# 1-Methyluric acid

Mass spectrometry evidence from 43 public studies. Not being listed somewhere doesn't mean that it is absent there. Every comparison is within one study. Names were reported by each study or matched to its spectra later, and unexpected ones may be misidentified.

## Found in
  blood plasma (Homo sapiens) | 15 studies
  urine (Homo sapiens) | 7 studies
  blood serum (Homo sapiens) | 6 studies
  feces (Homo sapiens) | 5 studies
  feces (microbial community with Homo sapiens) | 2 studies
  eggs (Aedes albopictus) | 1 study
  sputum (Homo sapiens) | 1 study
  pancreatic cyst fluid (Homo sapiens) | 1 study
  fibroblasts (Homo sapiens) | 1 study
  blood serum (Homo sapiens with Plasmodium falciparum) | 1 study
  jejunum lumen (Homo sapiens) | 1 study
  intestinal lumen (Homo sapiens) | 1 study
  stool (Homo sapiens) | 1 study
  thyroid (Homo sapiens) | 1 study
  clear cell renal cell carcinoma (Homo sapiens) | 1 study
  kidney (Homo sapiens) | 1 study
  cecum (Mus musculus with Escherichia coli) | 1 study
  cecum (Mus musculus) | 1 study
  blood plasma (Mus musculus) | 1 study
  cecal contents (Mus musculus) | 1 study
  cecal contents (Mus musculus with Eggerthella lenta) | 1 study
  large intestine contents (Mus musculus) | 1 study
  cerebral cortex (Mus musculus) | 1 study
  feces (Mus musculus) | 1 study
  liver (Rattus norvegicus) | 1 study

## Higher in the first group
  Altered Schaedler Flora colonization vs germ-free — feces of adult C57BL/6 mice — 14x (n=7)

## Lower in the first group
  4-day vegetarian diet vs habitual omnivorous diet — blood plasma of healthy omnivorous adult women — 3.5x (n=35)
  immediately after sprint-interval exercise vs before exercise — blood plasma of untrained adult men in the sprint-interval exercise arm — 1.6x (n=10)
  age 6 months vs birth — feces of infants and young children — 3.5x (n=40)
  age 24 months vs birth — feces of infants and young children — 7.8x (n=40)
  4-day vegetarian diet vs habitual omnivorous diet — urine of healthy omnivorous adult women — 2.9x (n=35)